Proteome of Myxococcus xanthus DZ2 after 24 h growth on plates (1 to 276 of 1932)

Myxococcus xanthus is a soil deltaproteobacterium that moves in swarms over surfaces, preys on other microbes and forms fruiting bodies when starved. Strain DZ2 was grown on plates for 24 hours, and whole cells were digested with trypsin and analysed by LC-MS/MS. The samples belong to a survey of protein methylation across many bacterial species.

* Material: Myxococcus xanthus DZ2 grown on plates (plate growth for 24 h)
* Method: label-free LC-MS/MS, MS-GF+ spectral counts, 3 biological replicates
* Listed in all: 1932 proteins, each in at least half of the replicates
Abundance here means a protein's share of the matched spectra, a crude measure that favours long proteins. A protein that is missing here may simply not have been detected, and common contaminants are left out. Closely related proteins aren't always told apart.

* WP_011554876.1, molecular chaperone GroEL [1.8%]
* groEL1, Chaperonin GroEL 1 [1.1%]
* fusA1, Elongation factor G 1 [0.65%]
* WP_011551480.1, aconitate hydratase [0.59%]
* rpoC, DNA-directed RNA polymerase subunit beta' [0.59%]
* WP_011551566.1, TonB-dependent receptor [0.58%]
* WP_020478560.1, DNA-directed RNA polymerase subunit beta [0.57%]
* mdh, Malate dehydrogenase [0.51%]
* WP_011555016.1, aldehyde dehydrogenase [0.5%]
* WP_011550585.1, inositol-3-phosphate synthase [0.49%]
* WP_020478875.1, transketolase [0.49%]
* rplL, Large ribosomal subunit protein bL12 [0.48%]
* WP_011553239.1, molecular chaperone DnaK [0.46%]
* WP_002639616.1, 30S ribosomal protein S1 [0.45%]
* WP_011555109.1, crotonase [0.44%]
* WP_011554003.1, Lon protease 2 [0.41%]
* pnp, Polyribonucleotide nucleotidyltransferase [0.41%]
* WP_020478660.1, amino acid dehydrogenase [0.4%]
* eno, Enolase [0.38%]
* WP_011553549.1, citrate (Si)-synthase [0.37%]
* WP_011556958.1, hypothetical protein [0.37%]
* mbhA, Myxobacterial hemagglutinin [0.36%]
* WP_020478749.1, 50S ribosomal protein L5 [0.36%]
* WP_011555984.1, 2-oxoglutarate dehydrogenase subunit E1 [0.35%]
* WP_011551675.1, alkyl hydroperoxide reductase [0.35%]
* atpD, ATP synthase subunit beta [0.32%]
* WP_011552737.1, pyruvate dehydrogenase subunit beta [0.31%]
* WP_020478304.1, isocitrate dehydrogenase (NADP(+)) [0.3%]
* WP_011552882.1, type I glyceraldehyde-3-phosphate dehydrogenase [0.3%]
* WP_011554149.1, alanine dehydrogenase [0.29%]
* rplA, Large ribosomal subunit protein uL1 [0.29%]
* sucC, Succinate--CoA ligase [ADP-forming] subunit beta [0.29%]
* WP_011553590.1, peptidase M36 [0.29%]
* WP_011553209.1, peptidase M13 [0.28%]
* WP_011553804.1, acetyl-CoA acetyltransferase [0.28%]
* WP_026114085.1, ATP synthase subunit alpha [0.28%]
* WP_011552100.1, peptidase S9 [0.28%]
* htpG, Chaperone protein HtpG [0.27%]
* WP_011557029.1, peptidylprolyl isomerase [0.27%]
* WP_011553572.1, nucleoside-diphosphate kinase [0.27%]
* WP_011552528.1, hypothetical protein [0.26%]
* WP_011551381.1, phosphoenolpyruvate carboxykinase [0.26%]
* WP_011553571.1, succinate--CoA ligase subunit alpha [0.26%]
* WP_011553790.1, IMP dehydrogenase [0.26%]
* WP_011552853.1, 4-hydroxyphenylpyruvate dioxygenase [0.26%]
* WP_011556747.1, peptidase M1 [0.25%]
* WP_011553098.1, glycine dehydrogenase (aminomethyl-transferring) [0.25%]
* WP_011554302.1, hybrid non-ribosomal peptide synthase/polyketide synthase [0.25%]
* WP_011552736.1, pyruvate dehydrogenase (acetyl-transferring) E1 component subunit alpha [0.25%]
* WP_026114127.1, fructose-bisphosphate aldolase [0.25%]
* WP_011554298.1, patatin [0.24%]
* WP_011554220.1, dihydrolipoamide acetyltransferase [0.24%]
* WP_011551083.1, hypothetical protein [0.24%]
* WP_011555842.1, 1-pyrroline-5-carboxylate dehydrogenase [0.24%]
* WP_026113792.1, peptidase M3 [0.24%]
* rplB, Large ribosomal subunit protein uL2 [0.23%]
* rplD, Large ribosomal subunit protein uL4 [0.23%]
* WP_011555828.1, polyisoprenoid-binding protein [0.23%]
* WP_011555050.1, 50S ribosomal protein L25/general stress protein Ctc [0.23%]
* rpsD1, Small ribosomal subunit protein uS4A [0.23%]
* WP_011552606.1, long-chain-fatty-acid--CoA ligase [0.22%]
* frzCD, Frizzy aggregation protein FrzCD [0.22%]
* WP_044277753.1, 50S ribosomal protein L3 [0.22%]
* WP_011555563.1, UDP-N-acetylmuramyl peptide synthase [0.22%]
* WP_011555309.1, 30S ribosomal protein S2 [0.22%]
* WP_011556190.1, Crp/Fnr family transcriptional regulator [0.22%]
* rpsC, Small ribosomal subunit protein uS3 [0.22%]
* ahcY, Adenosylhomocysteinase [0.21%]
* WP_011554675.1, aspartate--tRNA ligase [0.21%]
* WP_011554344.1, urocanate hydratase [0.21%]
* secA, Protein translocase subunit SecA [0.21%]
* WP_011555052.1, 30S ribosomal protein S6 [0.21%]
* WP_011554853.1, hypothetical protein [0.21%]
* WP_011555834.1, 3-ketoacyl-CoA thiolase [0.21%]
* WP_011555985.1, dihydrolipoamide succinyltransferase [0.2%]
* WP_002636698.1, hypothetical protein [0.2%]
* dnaK, Chaperone protein DnaK [0.2%]
* nuoD, NADH-quinone oxidoreductase subunit D [0.2%]
* WP_011554559.1, 3-methyl-2-oxobutanoate dehydrogenase [0.2%]
* WP_011556164.1, isoleucine--tRNA ligase [0.2%]
* WP_011555807.1, acetyl-coenzyme A synthetase [0.19%]
* WP_011550665.1, epimerase [0.19%]
* WP_011552119.1, cystathionine beta-lyase [0.19%]
* WP_011553777.1, peptidyl-prolyl cis-trans isomerase [0.19%]
* WP_011552362.1, peptidase M3 [0.19%]
* WP_011554458.1, valine--tRNA ligase [0.19%]
* WP_011552424.1, phosphoribosylformylglycinamidine synthase [0.19%]
* glyA, Serine hydroxymethyltransferase [0.19%]
* metG, Methionine--tRNA ligase [0.19%]
* WP_011553787.1, dipeptidyl-peptidase [0.18%]
* WP_011554881.1, hypothetical protein [0.18%]
* WP_011555000.1, delta-60 repeat domain-containing protein [0.18%]
* rpoA, DNA-directed RNA polymerase subunit alpha [0.18%]
* WP_011551993.1, protein kinase [0.18%]
* rplQ, Large ribosomal subunit protein bL17 [0.18%]
* groES, Co-chaperonin GroES [0.18%]
* WP_011553179.1, peptidase S9 [0.18%]
* tsf, Elongation factor Ts [0.18%]
* WP_026114126.1, carboxylase [0.18%]
* WP_011552150.1, transcription termination factor NusA [0.18%]
* rpsG, Small ribosomal subunit protein uS7 [0.18%]
* WP_011552985.1, vitamin B12-dependent ribonucleotide reductase [0.17%]
* WP_020477981.1, methyl-accepting chemotaxis protein [0.17%]
* rplO, Large ribosomal subunit protein uL15 [0.17%]
* WP_011555301.1, oxidoreductase [0.17%]
* WP_011554222.1, dihydrolipoyl dehydrogenase [0.17%]
* WP_020478795.1, ferredoxin [0.17%]
* WP_011554944.1, hypothetical protein [0.17%]
* tig, Trigger factor [0.17%]
* WP_011552438.1, glutamine--tRNA ligase [0.17%]
* rplJ, Large ribosomal subunit protein uL10 [0.17%]
* WP_011551233.1, methylmalonyl-CoA carboxyltransferase [0.17%]
* purA, Adenylosuccinate synthetase [0.17%]
* WP_011554299.1, non-ribosomal peptide synthetase [0.17%]
* carB, Carbamoyl phosphate synthase large chain [0.17%]
* glyS, Glycine--tRNA ligase beta subunit [0.16%]
* WP_011555864.1, hypothetical protein [0.16%]
* WP_011551261.1, peptidase M16 [0.16%]
* pilA, Type IV major pilin protein PilA [0.16%]
* WP_011553105.1, aspartate-semialdehyde dehydrogenase [0.16%]
* WP_011553809.1, acyl-CoA dehydrogenase [0.16%]
* WP_011553792.1, hybrid non-ribosomal peptide synthase/polyketide synthase [0.16%]
* WP_011551506.1, metallophosphatase [0.16%]
* WP_026114188.1, 50S ribosomal protein L13 [0.16%]
* WP_011554690.1, lysine 2,3-aminomutase [0.16%]
* alaS, Alanine--tRNA ligase [0.16%]
* WP_011554755.1, beta-ketoacyl-[acyl-carrier-protein] synthase II [0.16%]
* WP_011555879.1, 4-hydroxy-tetrahydrodipicolinate synthase [0.16%]
* WP_011555870.1, electron transfer flavoprotein subunit beta [0.15%]
* WP_011552125.1, pyridoxal-5'-phosphate-dependent protein subunit beta [0.15%]
* WP_011550381.1, DNA polymerase III subunit beta [0.15%]
* WP_011554560.1, 3-methyl-2-oxobutanoate dehydrogenase [0.15%]
* pgi, Glucose-6-phosphate isomerase [0.15%]
* rpsS, Small ribosomal subunit protein uS19 [0.15%]
* WP_011551734.1, peptidase M16 [0.15%]
* WP_011552953.1, molybdenum metabolism regulator [0.15%]
* rplF, Large ribosomal subunit protein uL6 [0.15%]
* purH, Bifunctional purine biosynthesis protein PurH [0.15%]
* WP_011551482.1, hypothetical protein [0.15%]
* WP_011555757.1, glutamate--cysteine ligase [0.15%]
* WP_026114212.1, glycine cleavage system protein T [0.15%]
* WP_011551682.1, cysteine synthase A [0.15%]
* frr, Ribosome-recycling factor [0.15%]
* WP_026114003.1, succinate dehydrogenase [0.15%]
* WP_011551735.1, peptidase M16 [0.15%]
* rplN, Large ribosomal subunit protein uL14 [0.15%]
* WP_011556010.1, 3-deoxy-7-phosphoheptulonate synthase [0.15%]
* WP_011550704.1, hypothetical protein [0.14%]
* rpsM, Small ribosomal subunit protein uS13 [0.14%]
* rplR, Large ribosomal subunit protein uL18 [0.14%]
* WP_011551231.1, acetyl-CoA carboxylase biotin carboxylase subunit [0.14%]
* WP_026114079.1, peptidase M20 [0.14%]
* rpsP, Small ribosomal subunit protein bS16 [0.14%]
* WP_011554848.1, hypothetical protein [0.14%]
* WP_011555655.1, membrane protein [0.14%]
* WP_011551544.1, glutathione S-transferase [0.14%]
* WP_011552337.1, methylmalonyl-CoA mutase [0.14%]
* rplI, Large ribosomal subunit protein bL9 [0.14%]
* WP_011555336.1, multifunctional fatty acid oxidation complex subunit alpha [0.14%]
* WP_011552883.1, phosphoglycerate kinase [0.14%]
* rplP, Large ribosomal subunit protein uL16 [0.14%]
* WP_011553773.1, acyl-CoA dehydrogenase [0.14%]
* WP_011556232.1, pyruvate kinase [0.14%]
* rplU, Large ribosomal subunit protein bL21 [0.14%]
* WP_011550896.1, iron ABC transporter substrate-binding protein [0.14%]
* WP_020480726.1, 3,4-dihydroxy-2-butanone-4-phosphate synthase [0.14%]
* WP_011554297.1, arsenic-transporting ATPase [0.14%]
* WP_026114086.1, aldo/keto reductase [0.14%]
* WP_011555987.1, peptidase [0.13%]
* WP_026113859.1, peptidase S9 [0.13%]
* WP_011555594.1, ribonuclease G [0.13%]
* WP_011554663.1, acyl-CoA dehydrogenase [0.13%]
* thrS, Threonine--tRNA ligase [0.13%]
* aglZ, Adventurous-gliding motility protein Z [0.13%]
* WP_011552640.1, acetyl-coenzyme A synthetase [0.13%]
* WP_011557265.1, hypothetical protein [0.13%]
* WP_026113865.1, proline--tRNA ligase [0.13%]
* WP_011556281.1, 2-keto-4-pentenoate hydratase [0.13%]
* WP_011552457.1, M18 family aminopeptidase [0.13%]
* WP_011551074.1, glucose-6-phosphate dehydrogenase [0.13%]
* WP_011555871.1, electron transfer flavoprotein subunit beta [0.13%]
* rplX, Large ribosomal subunit protein uL24 [0.13%]
* rpsH, Small ribosomal subunit protein uS8 [0.13%]
* WP_011557010.1, haloacid dehalogenase [0.13%]
* infB, Translation initiation factor IF-2 [0.13%]
* WP_011552863.1, peptide synthetase [0.13%]
* WP_011550291.1, hypothetical protein [0.12%]
* mglA, Mutual gliding-motility protein MglA [0.12%]
* bacP, Bactofilin BacP [0.12%]
* WP_011551674.1, alkyl hydroperoxide reductase [0.12%]
* WP_011553519.1, polyketide synthase [0.12%]
* WP_020477737.1, adenosine deaminase [0.12%]
* WP_011553356.1, adenylate kinase [0.12%]
* WP_011553211.1, fumarate hydratase [0.12%]
* WP_011554795.1, protein ImpD [0.12%]
* WP_020478736.1, DNA gyrase subunit A [0.12%]
* WP_011551072.1, phosphogluconate dehydrogenase (NADP(+)-dependent, decarboxylating) [0.12%]
* WP_043611771.1, hypothetical protein [0.12%]
* WP_011556028.1, molybdopterin oxidoreductase [0.12%]
* WP_011550400.1, peptidase M20 [0.12%]
* WP_011557013.1, S-(hydroxymethyl)glutathione dehydrogenase/class III alcohol dehydrogenase [0.12%]
* WP_011552704.1, hypothetical protein [0.12%]
* WP_020478677.1, decarboxylase [0.12%]
* astB, N-succinylarginine dihydrolase [0.12%]
* WP_020477609.1, hypothetical protein [0.12%]
* WP_026113753.1, hypothetical protein [0.12%]
* WP_020478799.1, penicillin acylase [0.12%]
* WP_011552163.1, adenylosuccinate lyase [0.12%]
* rpsE, Small ribosomal subunit protein uS5 [0.11%]
* WP_011555822.1, DEAD/DEAH box helicase [0.11%]
* rplS, Large ribosomal subunit protein bL19 [0.11%]
* rpmA, Large ribosomal subunit protein bL27 [0.11%]
* WP_011551194.1, leucine dehydrogenase [0.11%]
* WP_011556191.1, Crp/Fnr family transcriptional regulator [0.11%]
* fumC, Fumarate hydratase class II [0.11%]
* WP_011555873.1, transaldolase [0.11%]
* WP_011555549.1, biotin carboxylase [0.11%]
* fusA2, Elongation factor G 2 [0.11%]
* WP_026113994.1, phenylalanine--tRNA ligase subunit beta [0.11%]
* WP_011555545.1, hypothetical protein [0.11%]
* WP_011554303.1, polyketide synthase [0.11%]
* WP_011557381.1, hypothetical protein [0.11%]
* WP_020478845.1, hypothetical protein [0.11%]
* encA, Type 1 encapsulin shell protein EncA [0.11%]
* WP_011553761.1, aminotransferase class II [0.11%]
* WP_011553758.1, organic solvent ABC transporter [0.11%]
* WP_011553812.1, 3-hydroxybutyryl-CoA dehydrogenase [0.11%]
* WP_011552047.1, thioredoxin-disulfide reductase [0.11%]
* nuoI, NADH-quinone oxidoreductase subunit I [0.11%]
* WP_011554269.1, zinc-binding dehydrogenase [0.11%]
* WP_011550995.1, glutathione S-transferase [0.11%]
* WP_011554941.1, leucyl aminopeptidase [0.11%]
* WP_011552084.1, 30S ribosomal protein S9 [0.11%]
* WP_011553729.1, peptidase M16 [0.11%]
* WP_011554214.1, hypothetical protein [0.11%]
* WP_011553854.1, tryptophan--tRNA ligase [0.11%]
* WP_011554794.1, type VI secretion protein [0.11%]
* WP_011555813.1, superoxide dismutase [0.11%]
* WP_020478227.1, hypothetical protein [0.11%]
* WP_011555669.1, phosphomannomutase [0.11%]
* pilB, Type IV pilus assembly ATPase PilB [0.11%]
* WP_011552809.1, arginine decarboxylase [0.1%]
* WP_011551205.1, NADH-quinone oxidoreductase subunit F [0.1%]
* WP_011556140.1, hypothetical protein [0.1%]
* WP_011552542.1, bifunctional metallophosphatase/5'-nucleotidase [0.1%]
* WP_011551542.1, UTP--glucose-1-phosphate uridylyltransferase [0.1%]
* WP_011551640.1, hypothetical protein [0.1%]
* WP_011553419.1, aspartate aminotransferase [0.1%]
* WP_026114015.1, 30S ribosomal protein S17 [0.1%]
* WP_011553043.1, branched chain amino acid aminotransferase [0.1%]
* WP_011550663.1, aminotransferase [0.1%]
* WP_011553789.1, hypothetical protein [0.1%]
* gltX, Glutamate--tRNA ligase [0.1%]
* WP_011550716.1, alpha-2-macroglobulin [0.1%]
* WP_011555846.1, acyl-CoA dehydrogenase [0.1%]
* glgC, Glucose-1-phosphate adenylyltransferase [0.1%]
* WP_011556270.1, isocitrate dehydrogenase, NAD-dependent [0.099%]
* rplV, Large ribosomal subunit protein uL22 [0.098%]
* WP_011550976.1, chemotaxis protein MotB [0.098%]
* WP_011554718.1, lysine--tRNA ligase [0.098%]
* WP_011555782.1, glycogen phosphorylase [0.098%]
* atpG, ATP synthase gamma chain [0.097%]
* WP_011556306.1, long-chain-fatty-acid--CoA ligase [0.097%]
* WP_011550790.1, hypothetical protein [0.097%]
* gcvH, Glycine cleavage system H protein [0.096%]
* WP_026114157.1, endoribonuclease L-PSP [0.095%]
* hemL, Glutamate-1-semialdehyde 2,1-aminomutase [0.095%]
* WP_011553608.1, cold-shock protein [0.095%]
* WP_011555337.1, acetyl-CoA C-acyltransferase FadI [0.095%]
* WP_011550173.1, ribonuclease R [0.095%]
* WP_011550447.1, aldo/keto reductase [0.095%]
* pyrH, Uridylate kinase [0.095%]
* WP_011554389.1, D-lysine 5,6-aminomutase subunit alpha [0.095%]
* WP_002637381.1, 30S ribosomal protein S12 [0.095%]
* WP_011555082.1, argininosuccinate synthase [0.094%]
* WP_011555694.1, PEGA domain-containing protein [0.093%]

Two GroEL chaperonins lead the list, followed by translation and transcription machinery and enzymes of the citric acid cycle. Several peptidases (M1, M13, M36, S9) and a hybrid non-ribosomal peptide synthase/polyketide synthase rank among the more abundant proteins. These fit this organism's predatory, proteolytic lifestyle and its rich secondary metabolism. The myxobacterial hemagglutinin MbhA is also prominent.